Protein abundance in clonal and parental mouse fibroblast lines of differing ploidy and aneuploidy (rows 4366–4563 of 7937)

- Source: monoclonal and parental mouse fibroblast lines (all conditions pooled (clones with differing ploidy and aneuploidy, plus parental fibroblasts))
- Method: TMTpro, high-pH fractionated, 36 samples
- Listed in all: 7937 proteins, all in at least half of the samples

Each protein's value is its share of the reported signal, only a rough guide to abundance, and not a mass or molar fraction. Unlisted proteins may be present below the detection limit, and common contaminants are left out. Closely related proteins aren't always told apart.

- Zfp148 submitted name: G-rich box-binding protein Berf-1 [Q548L0]: 28 ppm
- Rabl3 Rab-like protein 3 [Q9D4V7]: 28 ppm
- Sdr39u1 Epimerase family protein SDR39U1 [Q5M8N4]: 28 ppm
- Sde2 Splicing regulator SDE2 [Q8K1J5]: 28 ppm
- Cmc2 COX assembly mitochondrial protein 2 homolog [Q8K199]: 28 ppm
- Tbcel Tubulin-specific chaperone cofactor E-like protein [Q8C5W3]: 28 ppm
- Hycc1 Hyccin [Q3U2M0]: 28 ppm
- Hdhd3 Haloacid dehalogenase-like hydrolase domain-containing protein 3 [Q9CYW4]: 28 ppm
- Gale UDP-glucose 4-epimerase [Q8R059]: 28 ppm
- Prnp Major prion protein [P04925]: 28 ppm
- Ankrd44 Serine/threonine-protein phosphatase 6 regulatory ankyrin repeat subunit B [B2RXR6]: 28 ppm
- Patl1 Protein PAT1 homolog 1 [Q3TC46]: 28 ppm
- Adar Double-stranded RNA-specific adenosine deaminase [Q99MU3]: 28 ppm
- Cobll1 Cordon-bleu protein-like 1 [Q3UMF0]: 28 ppm
- Slc39a6 Zinc transporter ZIP6 [Q8C145]: 28 ppm
- Chst7 Carbohydrate sulfotransferase 7 [Q9EP78]: 28 ppm
- Ptpn6 Tyrosine-protein phosphatase non-receptor type [Q3UCJ0]: 28 ppm
- Map6 Microtubule-associated protein 6 [Q7TSJ2]: 28 ppm
- Pvr submitted name: Tumor-associated glycoprotein E4 [Q60977]: 28 ppm
- Saraf Store-operated calcium entry-associated regulatory factor [A0A0R4J0D1]: 28 ppm
- Nol8 submitted name: Nucleolar protein 8 [E9QKD1]: 28 ppm
- Rbp1 submitted name: Rbp1 protein [Q58EU7]: 28 ppm
- Prune1 Exopolyphosphatase PRUNE1 [Q8BIW1]: 28 ppm
- Rpe Ribulose-phosphate 3-epimerase [Q3UDM8]: 28 ppm
- Nsun4 5-cytosine rRNA methyltransferase NSUN4 [Q9CZ57]: 28 ppm
- Rnf114 E3 ubiquitin-protein ligase RNF114 [Q9ET26]: 28 ppm
- Adck1 AarF domain-containing protein kinase 1 [Q9D0L4]: 28 ppm
- Lrp6 Low-density lipoprotein receptor-related protein [A0A0R4J0A9]: 28 ppm
- Zfyve21 submitted name: Zinc finger, FYVE domain containing 21 [A0A1Y7VJT0]: 27 ppm
- Plin4 Perilipin-4 [O88492]: 27 ppm
- Acad12 submitted name: Acyl-Coenzyme A dehydrogenase family, member 12 [D3Z7X0]: 27 ppm
- Bad Bcl2-associated agonist of cell death [Q61337]: 27 ppm
- Irak4 Interleukin-1 receptor-associated kinase 4 [Q8R4K2]: 27 ppm
- Ibtk Inhibitor of Bruton tyrosine kinase [Q6ZPR6]: 27 ppm
- Usp16 Ubiquitin carboxyl-terminal hydrolase 16 [Q99LG0]: 27 ppm
- Rbm45 RNA-binding protein 45 [Q8BHN5]: 27 ppm
- PIK3R2 submitted name: PIK3R2 [A0A2X0SZ21]: 27 ppm
- Bcl9l B-cell CLL/lymphoma 9-like protein [Q67FY2]: 27 ppm
- Ppp2ca Serine/threonine-protein phosphatase 2A catalytic subunit alpha isoform [P63330]: 27 ppm
- Vps37c Vacuolar protein sorting-associated protein 37C [Q8R105]: 27 ppm
- Nudt4 Diphosphoinositol polyphosphate phosphohydrolase 2 [Q8R2U6]: 27 ppm
- Ccdc137 Coiled-coil domain-containing protein 137 [Q8R0K4]: 27 ppm
- Spin1 Spindlin-1 [Q3TQU6]: 27 ppm
- Wdr59 GATOR2 complex protein WDR59 [Q8C0M0]: 27 ppm
- Ddx49 Probable ATP-dependent RNA helicase DDX49 [Q4FZF3]: 27 ppm
- Zc3hc1 Zinc finger C3HC-type protein 1 [Q80YV2]: 27 ppm
- Calhm5 Calcium homeostasis modulator protein 5 [Q8R100]: 27 ppm
- Cnp 2',3'-cyclic-nucleotide 3'-phosphodiesterase [P16330]: 27 ppm
- Elovl5 Very long chain fatty acid elongase 5 [Q8BHI7]: 27 ppm
- Pars2 proline--tRNA ligase [A8Y5T6]: 27 ppm
- Cit Citron Rho-interacting kinase [D3YU89]: 27 ppm
- Slc39a14 Metal cation symporter ZIP14 [Q75N73]: 27 ppm
- Tbc1d13 Rab-GAP TBC domain-containing protein [Q3TZ63]: 27 ppm
- Rwdd1 RWD domain-containing protein 1 [Q9CQK7]: 27 ppm
- Dnaja4 DnaJ homolog subfamily A member 4 [A0A1S6GWG7]: 27 ppm
- Crocc Rootletin [Q8CJ40]: 27 ppm
- Pbk Lymphokine-activated killer T-cell-originated protein kinase [Q9JJ78]: 27 ppm
- Zeb1 Zinc finger E-box-binding homeobox 1 [Q64318]: 27 ppm
- Ago1 submitted name: Argonaute RISC catalytic subunit 1 [A0A6I8MX18]: 27 ppm
- Ints9 Integrator complex subunit 9 [A0A0R4J0J5]: 27 ppm
- Ubl7 submitted name: Ubiquitin-like 7 (Bone marrow stromal cell-derived) [Q52L66]: 27 ppm
- Mrps18a submitted name: Mitochondrial ribosomal protein S18A [Q5U5I3]: 27 ppm
- Zc2hc1a Zinc finger C2HC domain-containing protein 1A [Q8BJH1]: 27 ppm
- Ints12 Integrator complex subunit 12 [Q9D168]: 27 ppm
- Steep1 STING ER exit protein [Q8VDP2]: 27 ppm
- Mafg Transcription factor MafG [O54790]: 27 ppm
- Steap2 submitted name: Six transmembrane epithelial antigen of prostate 2 [B2RX33]: 27 ppm
- Ptar1 submitted name: Protein prenyltransferase alpha subunit repeat containing 1 [A0A494B9V8]: 27 ppm
- Zcchc24 Zinc finger CCHC domain-containing protein 24 [B2RVL6]: 27 ppm
- Pnp2 Purine nucleoside phosphorylase [Q9D8C9]: 27 ppm
- Tmem115 Transmembrane protein 115 [Q3U4J6]: 27 ppm
- Sco1 submitted name: SCO1 cytochrome c oxidase assembly protein [Q5SUD5]: 27 ppm
- Scamp2 Secretory carrier-associated membrane protein [Q3TAL2]: 27 ppm
- Mcfd2 Multiple coagulation factor deficiency protein 2 homolog [Q8K5B2]: 27 ppm
- Egln1 Egl nine homolog 1 [Q91YE3]: 27 ppm
- Nol10 Nucleolar protein 10 [Q3UFZ4]: 27 ppm
- Dnajc5 DnaJ homolog subfamily C member 5 [P60904]: 27 ppm
- Sgce Epsilon-sarcoglycan [F8WGM3]: 27 ppm
- Ppp1r2 submitted name: Protein phosphatase 1, regulatory inhibitor subunit 2 [D3Z3A0]: 27 ppm
- Rft1 Man(5)GlcNAc(2)-PP-dolichol translocation protein RFT1 [Q8C3B8]: 27 ppm
- Hddc2 5'-deoxynucleotidase HDDC2 [Q3SXD3]: 27 ppm
- Frmd6 FERM domain-containing protein 6 [Q8C0V9]: 27 ppm
- Prim2 DNA primase large subunit [P33610]: 27 ppm
- Mrpl53 Large ribosomal subunit protein mL53 [Q9D1H8]: 27 ppm
- Q3U6N9 UPF0488 protein C8orf33 homolog: 27 ppm
- Ptk2b Protein-tyrosine kinase 2-beta [Q9QVP9]: 27 ppm
- Cyth3 Cytohesin-3 [O08967]: 27 ppm
- Rabgap1l Rab GTPase-activating protein 1-like [A6H6A9]: 27 ppm
- gag-pro-pol submitted name: Gag-pro-pol polyprotein [G4V4Z1]: 27 ppm
- Sox9 Transcription factor SOX-9 [Q571J2]: 27 ppm
- Glt8d2 submitted name: Glycosyltransferase 8 domain-containing protein 2 [E9QLV1]: 27 ppm
- Brcc3 Lys-63-specific deubiquitinase BRCC36 [P46737]: 27 ppm
- Lrrc57 submitted name: Leucine rich repeat containing 57 [Q8JZX5]: 27 ppm
- Syf2 Pre-mRNA-splicing factor SYF2 [Q9D198]: 27 ppm
- Atg2b Autophagy-related protein 2 homolog B [Q80XK6]: 27 ppm
- Ntpcr Cancer-related nucleoside-triphosphatase homolog [Q9CQA9]: 27 ppm
- Kif15 Kinesin-like protein KIF15 [Q6P9L6]: 27 ppm
- Slc25a15 Solute carrier family 25 member 15 [Q543E2]: 27 ppm
- Cracdl submitted name: Capping protein inhibiting regulator of actin like [E9Q3M9]: 26 ppm
- Wdr91 WD repeat-containing protein 91 [Q7TMQ7]: 26 ppm
- Cbx8 Chromobox protein homolog 8 [Q9QXV1]: 26 ppm
- Riok2 Serine/threonine-protein kinase RIO2 [Q9CQS5]: 26 ppm
- Bcas3 submitted name: BCAS3 microtubule associated cell migration factor [B1AR74]: 26 ppm
- Tank submitted name: TRAF family member-associated Nf-kappa B activator [A2AR76]: 26 ppm
- Med16 Mediator of RNA polymerase II transcription subunit 16 [G3UW74]: 26 ppm
- Smim12 Small integral membrane protein 12 [Q78RX3]: 26 ppm
- Tbl1xr1 F-box-like/WD repeat-containing protein TBL1XR1 [Q8BHJ5]: 26 ppm
- Gtf2h4 General transcription factor IIH subunit 4 [Q542U3]: 26 ppm
- Ift74 Intraflagellar transport protein 74 homolog [Q8BKE9]: 26 ppm
- Heatr6 HEAT repeat-containing protein 6 [Q6P1G0]: 26 ppm
- Plaur Urokinase plasminogen activator surface receptor [P35456]: 26 ppm
- Yif1b Protein YIF1B [Q9CX30]: 26 ppm
- Fam20a Pseudokinase FAM20A [Q8CID3]: 26 ppm
- Trappc10 Trafficking protein particle complex subunit 10 [Q3TLI0]: 26 ppm
- Acss2 Propionate--CoA ligase [A2AQN4]: 26 ppm
- Eef1akmt1 EEF1A lysine methyltransferase 1 [A0A0D2X7Z2]: 26 ppm
- Gsk3a Glycogen synthase kinase-3 alpha [Q2NL51]: 26 ppm
- Sin3b Histone deacetylase interacting domain-containing protein [Q3TXW9]: 26 ppm
- Ints5 Integrator complex subunit 5 [Q8CHT3]: 26 ppm
- Raet1e submitted name: Retinoic acid early transcript 1E [D7F2B6]: 26 ppm
- Pikfyve 1-phosphatidylinositol 3-phosphate 5-kinase [Q9Z1T6]: 26 ppm
- Vegfd Vascular endothelial growth factor D [P97946]: 26 ppm
- Vangl1 Vang-like protein 1 [Q80Z96]: 26 ppm
- Tox4 TOX high mobility group box family member 4 [Q6A006]: 26 ppm
- Polr1g DNA-directed RNA polymerase I subunit RPA34 [Q76KJ5]: 26 ppm
- Pold2 DNA polymerase delta subunit 2 [O35654]: 26 ppm
- Nob1 RNA-binding protein NOB1 [Q148S3]: 26 ppm
- Rnaseh2c Ribonuclease H2 subunit C [Q9CQ18]: 26 ppm
- Dtd1 D-aminoacyl-tRNA deacylase 1 [Q9DD18]: 26 ppm
- Ercc2 General transcription and DNA repair factor IIH helicase subunit XPD [O08811]: 26 ppm
- Brd7 Bromodomain-containing protein 7 [O88665]: 26 ppm
- Hoxc12 Homeobox protein Hox-C12 [Q8K5B8]: 26 ppm
- Stn1 CST complex subunit STN1 [Q8K2X3]: 26 ppm
- Coq7 5-demethoxyubiquinone hydroxylase, mitochondrial [Q3TYT1]: 26 ppm
- Coq3 Ubiquinone biosynthesis O-methyltransferase, mitochondrial [Q8BMS4]: 26 ppm
- Plpp1 Phospholipid phosphatase 1 [Q61469]: 26 ppm
- Neo1 Neogenin [P97798]: 26 ppm
- Polr2d DNA-directed RNA polymerase II subunit RPB4 [Q9D7M8]: 26 ppm
- Gsdme submitted name: Deafness, autosomal dominant 5 (Human) [Q3TBE9]: 26 ppm
- Tsc1 Hamartin [Q9EP53]: 26 ppm
- Tbc1d22a TBC1 domain family member 22A [Q8R5A6]: 26 ppm
- Aldh5a1 Succinate-semialdehyde dehydrogenase [B2RS41]: 26 ppm
- Arhgap23 submitted name: Rho GTPase activating protein 23 [B1AQY2]: 26 ppm
- Ccdc91 Coiled-coil domain-containing protein 91 [Q9D8L5]: 26 ppm
- Otud7b OTU domain-containing protein 7B [B2RUR8]: 26 ppm
- Tmem260 submitted name: Transmembrane protein 260 [A0A2I3BQ91]: 26 ppm
- Prpf39 submitted name: Pre-mRNA processing factor 39 [E9QJV4]: 26 ppm
- Ensa Alpha-endosulfine [P60840]: 26 ppm
- Usp48 Ubiquitin carboxyl-terminal hydrolase 48 [Q3V0C5]: 26 ppm
- Arfip2 Arfaptin-2 [Q8K221]: 26 ppm
- Amotl2 submitted name: Angiomotin-like 2 [B8JK87]: 26 ppm
- Ttc3 RING-type E3 ubiquitin transferase [G5E8T2]: 26 ppm
- Wdr55 WD repeat-containing protein 55 [Q9CX97]: 26 ppm
- Shmt1 Serine hydroxymethyltransferase, cytosolic [P50431]: 25 ppm
- Cemip G8 domain-containing protein [Q14AX8]: 25 ppm
- Pomk Protein O-mannose kinase [Q3TUA9]: 25 ppm
- Tarbp2 RISC-loading complex subunit TARBP2 [P97473]: 25 ppm
- Tgfbr3 submitted name: Transforming growth factor, beta receptor III [A0A0R4J097]: 25 ppm
- Ndel1 Nuclear distribution protein nudE-like 1 [Q9ERR1]: 25 ppm
- Slc7a6 Y+L amino acid transporter 2 [Q8BGK6]: 25 ppm
- Slc29a3 Equilibrative nucleoside transporter 3 [Q99P65]: 25 ppm
- Cdh3 Cadherin-3 [P10287]: 25 ppm
- Ggps1 Geranylgeranyl pyrophosphate synthase [Q9WTN0]: 25 ppm
- Il1rn Interleukin-1 [Q542C7]: 25 ppm
- Mapre3 submitted name: Microtubule-associated protein [Q2UZW7]: 25 ppm
- Bola3 submitted name: BolA-like 3 (E. coli) [E9PX89]: 25 ppm
- Nme4 Nucleoside diphosphate kinase [A0A494BA94]: 25 ppm
- Mgst2 Microsomal glutathione S-transferase 2 [A2RST1]: 25 ppm
- Mettl16 U6 small nuclear RNA (adenine-(43)-N(6))-methyltransferase [Q5SW15]: 25 ppm
- Mrps11 28S ribosomal protein S11, mitochondrial [Q3TLY7]: 25 ppm
- Sdad1 Protein SDA1 [A0A0R4J0B7]: 25 ppm
- Thoc3 THO complex subunit 3 [Q8VE80]: 25 ppm
- Ptprm protein-tyrosine-phosphatase [Q68FM4]: 25 ppm
- Lrsam1 E3 ubiquitin-protein ligase LRSAM1 [Q80ZI6]: 25 ppm
- Ube2q1 Ubiquitin-conjugating enzyme E2 Q1 [Q7TSS2]: 25 ppm
- Fam83h submitted name: Family with sequence similarity 83, member H [A0A571BFA7]: 25 ppm
- Eml3 Echinoderm microtubule-associated protein-like 3 [Q8VC03]: 25 ppm
- Bcl2l1 Bcl-2-like protein 1 [O35843]: 25 ppm
- Ghdc GH3 domain-containing protein [Q3UNZ1]: 25 ppm
- Exosc1 Exosome complex component CSL4 [Q9DAA6]: 25 ppm
- Pola2 DNA polymerase alpha subunit B [P33611]: 25 ppm
- Saal1 submitted name: Synoviocyte proliferation-associated in collagen-induced arthritis 1 [G1UCX4]: 25 ppm
- Ccdc25 Coiled-coil domain-containing protein 25 [Q78PG9]: 25 ppm
- Glmn Glomulin [Q3TMW7]: 25 ppm
- Dgat1 Diacylglycerol O-acyltransferase 1 [Q9Z2A7]: 25 ppm
- Zbtb20 Zinc finger and BTB domain-containing protein 20 [Q8K0L9]: 25 ppm
- Rcor3 submitted name: REST corepressor 3 [A0A0A6YXM5]: 25 ppm
- Ppcs Phosphopantothenate--cysteine ligase [Q8VDG5]: 25 ppm
- Palmd Palmdelphin [A0A0R4J0J0]: 25 ppm
- Smurf2 E3 ubiquitin-protein ligase SMURF2 [A2A5Z6]: 25 ppm
- Cpe Carboxypeptidase E [Q00493]: 25 ppm
- Aif1l Allograft inflammatory factor 1-like [Q9EQX4]: 25 ppm
- Parg Poly(ADP-ribose) glycohydrolase [O88622]: 25 ppm
- Znf655 Zinc finger protein 655 [Q9CZP3]: 25 ppm
- Eif2ak4 non-specific serine/threonine protein kinase [A2AUM0]: 25 ppm
- Tmem181b-ps submitted name: Predicted gene, 547127 [B2RVR2]: 25 ppm
- Pcif1 mRNA (2'-O-methyladenosine-N(6)-)-methyltransferase [P59114]: 25 ppm
- Csnk1g1 Casein kinase I isoform gamma-1 [A0A0U1RP94]: 25 ppm